**Plasmodium falciparum PF3D7_1408700 (ubiquitinyl hydrolase 1)**

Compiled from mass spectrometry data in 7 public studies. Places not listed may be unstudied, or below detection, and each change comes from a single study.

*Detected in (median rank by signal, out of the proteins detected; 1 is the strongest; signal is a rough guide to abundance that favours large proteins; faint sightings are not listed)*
  gametocytes — no. 1500 of 4300 (1 study)
  stage V gametocytes — no. 1300 of 2300 (1 study)
  cultured cells — no. 1900 of 3800 (2 studies, 1600 to 2200)
  asexual blood stage (Plasmodium falciparum with Homo sapiens) — no. 2500 of 5900 (1 study)
  cultured cells (Plasmodium falciparum with Homo sapiens) — no. 1800 of 2600 (1 study)

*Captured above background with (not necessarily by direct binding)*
  streptavidin pull-downs from asynchronous blood-stage Plasmodium falciparum parasites with endogenously tagged AP1 mu subunit and C-terminally fused miniTurbo; rapalog vs no rapalog (C-terminal miniTurbo): 3.6-fold (n=2)
  streptavidin pull-downs from asynchronous blood-stage Plasmodium falciparum parasites with endogenously tagged AP1 mu subunit and N-terminally fused miniTurbo; rapalog vs no rapalog (N-terminal miniTurbo): 5.5-fold (n=2)
  streptavidin pull-downs from asynchronous blood-stage Plasmodium falciparum parasites with endogenously tagged AP4 mu subunit and N-terminally fused miniTurbo; rapalog vs no rapalog (N-terminal miniTurbo): 2.3-fold (n=2)
  streptavidin pull-downs from Plasmodium falciparum PfPhIL1-BirA-GFP blood-stage parasites vs streptavidin pull-downs from Plasmodium falciparum 3D7 blood-stage parasites; PhIL1-BirA-GFP with biotin vs wild-type 3D7 with biotin: 3.3-fold (n=2)